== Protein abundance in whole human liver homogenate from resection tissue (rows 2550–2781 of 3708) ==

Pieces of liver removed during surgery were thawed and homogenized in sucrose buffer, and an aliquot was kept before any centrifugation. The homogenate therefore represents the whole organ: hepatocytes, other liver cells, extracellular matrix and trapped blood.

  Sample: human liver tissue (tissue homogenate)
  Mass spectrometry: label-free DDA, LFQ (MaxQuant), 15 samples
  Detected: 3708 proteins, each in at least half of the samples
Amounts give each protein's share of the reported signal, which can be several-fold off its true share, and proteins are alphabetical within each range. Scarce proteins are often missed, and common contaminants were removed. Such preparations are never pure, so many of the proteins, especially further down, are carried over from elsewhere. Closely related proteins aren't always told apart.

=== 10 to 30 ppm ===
ABCB4 (Phosphatidylcholine translocator ABCB4): known location: cell membrane and apical cell membrane; ACBD4 (Acyl-CoA-binding domain-containing protein 4); ACIN1 (Apoptotic chromatin condensation inducer in the nucleus): known location: nucleus and nucleoplasm; ACTR1B (Beta-centractin): known location: cytoplasm and cytoskeleton; AGPAT5 (1-acyl-sn-glycerol-3-phosphate acyltransferase epsilon): known location: endoplasmic reticulum and nucleus; AIP (AH receptor-interacting protein): known location: cytoplasm; ANKRD35 (Ankyrin repeat domain-containing protein 35); ANO1 (Anoctamin-1): known location: apical cell membrane and presynapse; ANXA13 (Annexin A13): known location: apical cell membrane and cell membrane; APOO (MICOS complex subunit MIC26): known location: mitochondrion and secreted; AQP9 (Aquaporin-9): known location: cell membrane and basolateral cell membrane.
ARHGAP35 (Rho GTPase-activating protein 35): known location: cytoplasm and cytoskeleton; ARHGEF40 (Rho guanine nucleotide exchange factor 40): known location: cytoplasm; ARL3 (ADP-ribosylation factor-like protein 3): known location: Golgi and cytoplasm; ASPSCR1 (Tether containing UBX domain for GLUT4): known location: endomembrane system and endoplasmic reticulum; ATP6V0D1 (V-type proton ATPase subunit d 1): known location: membrane and lysosome; ATP6V1H (V-type proton ATPase subunit H): known location: cytoplasmic vesicle and clathrin-coated vesicle membrane; ATPAF1 (ATP synthase mitochondrial F1 complex assembly factor 1): known location: mitochondrion; BANF1 (Barrier-to-autointegration factor): known location: nucleus and chromosome; BCAP29 (B-cell receptor-associated protein 29): known location: endoplasmic reticulum; BOK (Bcl-2-related ovarian killer protein): known location: mitochondrion and endoplasmic reticulum; BPI (Bactericidal permeability-increasing protein): known location: secreted and cytoplasmic granule membrane.
BTD (Biotinidase): known location: secreted and extracellular space; BZW2 (eIF5-mimic protein 1): known location: cytoplasm; C2 (Complement C2): known location: secreted and cell surface; CASP1 (Caspase-1): known location: cytoplasm and cell membrane; CAVIN3 (Caveolae-associated protein 3): known location: cytoplasm and membrane; CCDC51 (Mitochondrial potassium channel): known location: mitochondrion; CD2AP (CD2-associated protein): known location: cytoplasm and cytoskeleton; CD44 (CD44 antigen): known location: cell membrane and cell projection; CDA (Cytidine deaminase); CENPV (Centromere protein V): known location: chromosome and centromere; CERS4 (Ceramide synthase 4): known location: endoplasmic reticulum.
CHD4 (Chromodomain-helicase-DNA-binding protein 4): known location: nucleus and cytoplasm; CIDEB (Lipid transferase CIDEB): known location: lipid droplet and endoplasmic reticulum; CLC (Galectin-10): known location: cytoplasm and cytosol; CLEC3B (Tetranectin): known location: secreted; CLIP1 (CAP-Gly domain-containing linker protein 1): known location: cytoplasm and cytoskeleton; CLRN3 (Clarin-3): known location: membrane; CNOT1 (CCR4-NOT transcription complex subunit 1): known location: cytoplasm and p-body; COL5A1 (Collagen alpha-1(V) chain): known location: secreted and extracellular space; COL6A6 (Collagen alpha-6(VI) chain): known location: secreted and extracellular space; COPS5 (COP9 signalosome complex subunit 5): known location: cytoplasm and cytosol; COPS8 (COP9 signalosome complex subunit 8): known location: cytoplasm and nucleus.
COQ7 (NADPH-dependent 3-demethoxyubiquinone 3-hydroxylase, mitochondrial): known location: mitochondrion and nucleus; COX17 (Cytochrome c oxidase copper chaperone): known location: mitochondrion and cytoplasm; COX20 (Cytochrome c oxidase assembly protein COX20, mitochondrial): known location: mitochondrion; CPN2 (Carboxypeptidase N subunit 2): known location: secreted; CPSF1 (Cleavage and polyadenylation specificity factor subunit 1): known location: nucleus and nucleoplasm; CRIP2 (Cysteine-rich protein 2); CSK (Tyrosine-protein kinase CSK): known location: cytoplasm and cell membrane; CSNK2A2 (Casein kinase II subunit alpha'): known location: nucleus and cytoplasm; CUL4B (Cullin-4B): known location: cytoplasm and nucleus; DDX42 (ATP-dependent RNA helicase DDX42): known location: cytoplasm and nucleus; DENR (Density-regulated protein): known location: cytoplasm.
DGLUCY (D-glutamate cyclase, mitochondrial): known location: mitochondrion; DHX30 (ATP-dependent RNA helicase DHX30): known location: cytoplasm and mitochondrion; DOLPP1 (Dolichyldiphosphatase 1): known location: endoplasmic reticulum; DPT (Dermatopontin): known location: secreted and extracellular space; EHBP1 (EH domain-binding protein 1): known location: cytoplasm and membrane; EIF2B5 (Translation initiation factor eIF2B subunit epsilon): known location: cytoplasm and cytosol; ELOVL5 (Very long chain fatty acid elongase 5): known location: endoplasmic reticulum and cell projection; ERAP2 (Endoplasmic reticulum aminopeptidase 2): known location: endoplasmic reticulum; ERC1 (ELKS/Rab6-interacting/CAST family member 1): known location: cytoplasm and cytoskeleton; ETFRF1 (Electron transfer flavoprotein regulatory factor 1): known location: mitochondrion; EXOC4 (Exocyst complex component 4): known location: midbody and midbody ring.
FABP3 (Fatty acid-binding protein, heart): known location: cytoplasm; FAM107B (Protein FAM107B); FCER1G (High affinity immunoglobulin epsilon receptor subunit gamma): known location: cell membrane; FGL1 (Fibrinogen-like protein 1): known location: secreted; FHIT (Bis(5'-adenosyl)-triphosphatase): known location: cytoplasm and mitochondrion; FXR1 (RNA-binding protein FXR1): known location: cytoplasm and cytoplasmic ribonucleoprotein granule; GAS2 (Growth arrest-specific protein 2): known location: cytoplasm and cytoskeleton; GLUD2 (Glutamate dehydrogenase 2, mitochondrial): known location: mitochondrion; GMFG (Glia maturation factor gamma); GNG10 (Guanine nucleotide-binding protein G(I)/G(S)/G(O) subunit gamma-10): known location: cell membrane; GNL1 (Guanine nucleotide-binding protein-like 1).
GNPAT (Dihydroxyacetone phosphate acyltransferase): known location: peroxisome; GNPDA1 (Glucosamine-6-phosphate deaminase 1): known location: cytoplasm; GPX2 (Glutathione peroxidase 2): known location: cytoplasm and cytosol; GPX3 (Glutathione peroxidase 3): known location: secreted; HMBS (Porphobilinogen deaminase): known location: cytoplasm and cytosol; HMGN1 (Non-histone chromosomal protein HMG-14): known location: nucleus and cytoplasm; HPN (Serine protease hepsin): known location: cell membrane and apical cell membrane; HPR (Haptoglobin-related protein): known location: secreted; HSBP1 (Heat shock factor-binding protein 1): known location: nucleus; HTT (Huntingtin): known location: cytoplasm and nucleus; IDH3G (Isocitrate dehydrogenase [NAD] subunit gamma, mitochondrial): known location: mitochondrion.
IFI30 (Gamma-interferon-inducible lysosomal thiol reductase): known location: secreted and lysosome; IGF2R (Cation-independent mannose-6-phosphate receptor): known location: Golgi and endosome membrane; IGHV3-15 (Immunoglobulin heavy variable 3-15): known location: secreted and cell membrane; INHBE (Inhibin beta E chain): known location: secreted; IPO4 (Importin-4): known location: cytoplasm and nucleus; ITGAM (Integrin alpha-M): known location: cell membrane and membrane raft; ITSN1 (Intersectin-1): known location: endomembrane system and synapse; LAD1 (Ladinin-1): known location: secreted and extracellular space; LAMTOR1 (Ragulator complex protein LAMTOR1): known location: lysosome and late endosome membrane; LAMTOR3 (Ragulator complex protein LAMTOR3): known location: late endosome membrane; LMF1 (Lipase maturation factor 1): known location: endoplasmic reticulum.
LZTFL1 (Leucine zipper transcription factor-like protein 1): known location: cytoplasm; MARCHF5 (E3 ubiquitin-protein ligase MARCHF5): known location: mitochondrion and endoplasmic reticulum; MARCKSL1 (MARCKS-related protein): known location: cytoplasm and cytoskeleton; MCAT (Malonyl-CoA-acyl carrier protein transacylase, mitochondrial): known location: mitochondrion; MECR (Enoyl-[acyl-carrier-protein] reductase, mitochondrial): known location: mitochondrion and cytoplasm; MLXIPL (Carbohydrate-responsive element-binding protein): known location: nucleus; MOCS3 (Adenylyltransferase and sulfurtransferase MOCS3): known location: cytoplasm and cytosol; MRPL1 (Large ribosomal subunit protein uL1m): known location: mitochondrion; MRPL44 (Large ribosomal subunit protein mL44): known location: mitochondrion; MSRB2 (Methionine-R-sulfoxide reductase B2, mitochondrial): known location: mitochondrion; MT2A/MT1X/MT1G (Metallothionein-2).
MTM1 (Myotubularin): known location: cytoplasm and cell membrane; MYADM (Myeloid-associated differentiation marker): known location: membrane; NAA15 (N-alpha-acetyltransferase 15, NatA auxiliary subunit): known location: cytoplasm and nucleus; NAP1L1 (Nucleosome assembly protein 1-like 1); NCSTN (Nicastrin): known location: membrane and cytoplasmic vesicle membrane; NDUFA11 (NADH dehydrogenase [ubiquinone] 1 alpha subcomplex subunit 11): known location: mitochondrion; NDUFAF3 (NADH dehydrogenase [ubiquinone] 1 alpha subcomplex assembly factor 3): known location: nucleus and mitochondrion; NDUFB6 (NADH dehydrogenase [ubiquinone] 1 beta subcomplex subunit 6): known location: mitochondrion; NECTIN2 (Nectin-2): known location: cell membrane; NENF (Neudesin): known location: secreted and extracellular space; NFKB1 (Nuclear factor NF-kappa-B p105 subunit): known location: cytoplasm and nucleus.
NIBAN2 (Protein Niban 2): known location: cytoplasm and cytosol; NMNAT1 (Nicotinamide/nicotinic acid mononucleotide adenylyltransferase 1): known location: nucleus; NOL3 (Nucleolar protein 3): known location: nucleus and nucleolus; NUP160 (Nuclear pore complex protein Nup160): known location: nucleus and nuclear pore complex; ORMDL3 (ORM1-like protein 3): known location: endoplasmic reticulum; P4HA1 (Prolyl 4-hydroxylase subunit alpha-1): known location: endoplasmic reticulum; PAIP1 (Polyadenylate-binding protein-interacting protein 1): known location: cytoplasm; PBDC1 (Protein PBDC1); PBXIP1 (Pre-B-cell leukemia transcription factor-interacting protein 1): known location: cytoplasm and cytoskeleton; PCNA (Proliferating cell nuclear antigen): known location: nucleus; PDHX (Pyruvate dehydrogenase protein X component, mitochondrial): known location: mitochondrion.
PEX16 (Peroxisomal membrane protein PEX16): known location: peroxisome; PEX19/DCAF8 (Peroxisomal biogenesis factor 19): known location: cytoplasm and peroxisome; PEX5 (Peroxisomal targeting signal 1 receptor): known location: cytoplasm and cytosol; PFDN2 (Prefoldin subunit 2): known location: nucleus and cytoplasm; PFDN6 (Prefoldin subunit 6); PI4KA (Phosphatidylinositol 4-kinase alpha): known location: cytoplasm and cell membrane; PIR (Pirin): known location: nucleus and cytoplasm; PLEKHA6 (Pleckstrin homology domain-containing family A member 6); PLGRKT (Plasminogen receptor (KT)): known location: cell membrane; PLOD3 (Multifunctional procollagen lysine hydroxylase and glycosyltransferase LH3): known location: rough endoplasmic reticulum and endoplasmic reticulum; PNN (Pinin): known location: nucleus and cell junction.
PPFIBP1 (Liprin-beta-1): known location: cytoplasm and cell cortex; PPIL3 (Peptidyl-prolyl cis-trans isomerase-like 3); PPP2R5A (Serine/threonine-protein phosphatase 2A 56 kDa regulatory subunit alpha isoform): known location: cytoplasm and nucleus; PPP3CA (Protein phosphatase 3 catalytic subunit alpha): known location: cytoplasm and cell membrane; PRG4 (Proteoglycan 4): known location: secreted; PTPN23 (Tyrosine-protein phosphatase non-receptor type 23): known location: nucleus and cytoplasm; PTPRF (Receptor-type tyrosine-protein phosphatase F): known location: membrane; PZP (Pregnancy zone protein): known location: secreted; RAB4A (Ras-related protein Rab-4A): known location: membrane and cytoplasm; RABL3 (Rab-like protein 3); RAI14 (Ankycorbin): known location: cytoplasm and cytoskeleton.
RAPH1 (Ras-associated and pleckstrin homology domains-containing protein 1): known location: cell membrane and cell projection; RECQL (ATP-dependent DNA helicase Q1): known location: nucleus; RFTN1 (Raftlin): known location: cell membrane and cytoplasm; S100A16 (Protein S100-A16): known location: nucleus and nucleolus; SAE1 (SUMO-activating enzyme subunit 1): known location: nucleus; SAP18 (Histone deacetylase complex subunit SAP18): known location: nucleus and cytoplasm; SART3 (Spliceosome associated factor 3, U4/U6 recycling protein): known location: nucleus and nucleoplasm; SCD (Stearoyl-CoA desaturase): known location: endoplasmic reticulum; SDF4 (45 kDa calcium-binding protein): known location: Golgi and cytoplasm; SELENOI (Ethanolaminephosphotransferase 1): known location: endoplasmic reticulum; SERPINA5 (Plasma serine protease inhibitor): known location: secreted and extracellular space.
SERPINA6 (Corticosteroid-binding globulin): known location: secreted; SF3A3 (Splicing factor 3A subunit 3): known location: nucleus; SKIC2 (Superkiller complex protein 2): known location: nucleus and cytoplasm; SKIC3 (Superkiller complex protein 3): known location: cytoplasm and nucleus; SLC43A1 (Large neutral amino acids transporter small subunit 3): known location: cell membrane and apical cell membrane; SLTM (SAFB-like transcription modulator): known location: nucleus; SNAP29 (Synaptosomal-associated protein 29): known location: cytoplasm and Golgi; SNX12 (Sorting nexin-12): known location: membrane; SPATA20 (Spermatogenesis-associated protein 20): known location: secreted; SRRM2 (Serine/arginine repetitive matrix protein 2): known location: nucleus; STAB2 (Stabilin-2): known location: cell membrane and cytoplasm.
STAT6 (Signal transducer and activator of transcription 6): known location: cytoplasm and nucleus; STAU1 (Double-stranded RNA-binding protein Staufen homolog 1): known location: cytoplasm and rough endoplasmic reticulum; STRN3 (Striatin-3): known location: cytoplasm and membrane; STUB1 (E3 ubiquitin-protein ligase CHIP): known location: cytoplasm and nucleus; STX4 (Syntaxin-4): known location: cell membrane and cell projection; STX5 (Syntaxin-5): known location: endoplasmic reticulum and Golgi; SULT1A4/SULT1A3 (Sulfotransferase 1A4): known location: cytoplasm; TAPT1 (Transmembrane anterior posterior transformation protein 1 homolog): known location: cytoplasm and cytoskeleton; TCEA1 (Transcription elongation factor A protein 1): known location: nucleus; TCERG1 (Transcription elongation regulator 1): known location: nucleus; THYN1 (Thymocyte nuclear protein 1): known location: nucleus.
TIAL1/TIA1 (Nucleolysin TIAR): known location: nucleus and cytoplasm; TIMMDC1 (Complex I assembly factor TIMMDC1, mitochondrial): known location: mitochondrion; TMEM11 (Transmembrane protein 11, mitochondrial): known location: mitochondrion; TMEM135 (Transmembrane protein 135): known location: mitochondrion and peroxisome; TMEM167A (Protein kish-A): known location: Golgi; TMEM214 (Transmembrane protein 214): known location: endoplasmic reticulum; TMOD1 (Tropomodulin-1): known location: cytoplasm and cytoskeleton; TMUB1 (Transmembrane and ubiquitin-like domain-containing protein 1): known location: membrane and postsynaptic cell membrane; TOMM6 (Mitochondrial import receptor subunit TOM6 homolog): known location: mitochondrion; TRADD (Tumor necrosis factor receptor type 1-associated DEATH domain protein): known location: nucleus and cytoplasm; TRAPPC3 (Trafficking protein particle complex subunit 3): known location: Golgi and endoplasmic reticulum.
TTPAL (Alpha-tocopherol transfer protein-like); TXLNA (Alpha-taxilin); U2SURP (U2 snRNP-associated SURP motif-containing protein): known location: nucleus; UBE3A (Ubiquitin-protein ligase E3A): known location: cytoplasm and nucleus; UFD1 (Ubiquitin recognition factor in ER-associated degradation protein 1): known location: nucleus and cytoplasm; USP24 (Ubiquitin carboxyl-terminal hydrolase 24); VMP1 (Vacuole membrane protein 1): known location: endoplasmic reticulum and cell membrane; VNN1 (Pantetheinase): known location: cell membrane; VPS35L (VPS35 endosomal protein-sorting factor-like): known location: membrane and endosome; WASHC4 (WASH complex subunit 4): known location: early endosome; WDR77 (Methylosome protein WDR77): known location: nucleus and cytoplasm.
XPOT (Exportin-T): known location: nucleus and cytoplasm; ZFYVE19 (Abscission/NoCut checkpoint regulator): known location: cytoplasm and cytoskeleton.

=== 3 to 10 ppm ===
ABCB6 (ATP-binding cassette sub-family B member 6): known location: cell membrane and mitochondrion; CIAPIN1 (Anamorsin): known location: cytoplasm and nucleus; CLDN1 (Claudin-1): known location: cell junction and tight junction; CSNK2B (Casein kinase II subunit beta): known location: nucleus; CTSF (Cathepsin F): known location: lysosome; CYBA (Cytochrome b-245 light chain): known location: cell membrane; DHRSX (Polyprenol dehydrogenase): known location: lipid droplet and secreted; HK1 (Hexokinase-1): known location: mitochondrion and cytoplasm; KYAT3 (Kynurenine--oxoglutarate transaminase 3); LRRFIP2 (Leucine-rich repeat flightless-interacting protein 2); MRPS27 (Small ribosomal subunit protein mS27): known location: cytoplasm and mitochondrion; MYL9 (Myosin regulatory light polypeptide 9): known location: cytoplasm and cytoskeleton; NDUFV3 (NADH dehydrogenase [ubiquinone] flavoprotein 3, mitochondrial): known location: mitochondrion; NUP98 (Nuclear pore complex protein Nup98-Nup96): known location: nucleus and nuclear pore complex; PPIL1 (Peptidyl-prolyl cis-trans isomerase-like 1): known location: nucleus; PTCD3 (Small ribosomal subunit protein mS39): known location: mitochondrion; RAC2 (Ras-related C3 botulinum toxin substrate 2): known location: cytoplasm; RENBP (N-acylglucosamine 2-epimerase); SON (Protein SON): known location: nucleus; UBQLN2 (Ubiquilin-2): known location: cytoplasm and nucleus; XRN2 (5'-3' exoribonuclease 2): known location: nucleus and nucleolus.